## Coatomer subunit delta-2 (Os05g0311000) in Oryza sativa [Q0DJ99]

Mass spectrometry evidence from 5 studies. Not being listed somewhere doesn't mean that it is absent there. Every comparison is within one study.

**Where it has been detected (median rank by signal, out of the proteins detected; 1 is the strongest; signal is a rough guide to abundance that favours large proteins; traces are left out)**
  seedling  #710 of 4200 (1 study)
  seed  #910 of 6000 (1 study)
  cultured cells  #680 of 1900 (1 study)
  leaf  #1800 of 7500 (3 studies, 740 to 2100)